Title: rpmC, Large ribosomal subunit protein uL29, Helicobacter pylori [Q9ZJS1]

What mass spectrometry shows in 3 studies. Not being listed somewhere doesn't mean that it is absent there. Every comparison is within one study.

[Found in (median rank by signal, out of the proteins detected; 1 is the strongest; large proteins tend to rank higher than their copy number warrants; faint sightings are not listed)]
• cultured cells; #100 of 1100 (3 studies, 49 to 450)

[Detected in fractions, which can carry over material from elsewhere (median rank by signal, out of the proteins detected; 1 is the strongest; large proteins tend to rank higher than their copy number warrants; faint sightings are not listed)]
• cultured cells, shaving supernatant; #52 of 800 (1 study)

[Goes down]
• trypsin shaving vs no trypsin, 10 min, unfixed cells, in shaving supernatant of live Helicobacter pylori strain J99 cells: 1.7x (n=4)
• trypsin shaving vs no trypsin, 20 min, unfixed cells, in shaving supernatant of live Helicobacter pylori strain J99 cells: 1.5x (n=4)
• trypsin shaving vs no trypsin, 30 min, unfixed cells, in shaving supernatant of live Helicobacter pylori strain J99 cells: 1.7x (n=4)
• trypsin shaving vs no trypsin, 30 min, PFA-fixed cells, in shaving supernatant of live Helicobacter pylori strain J99 cells: 1.6x (n=4)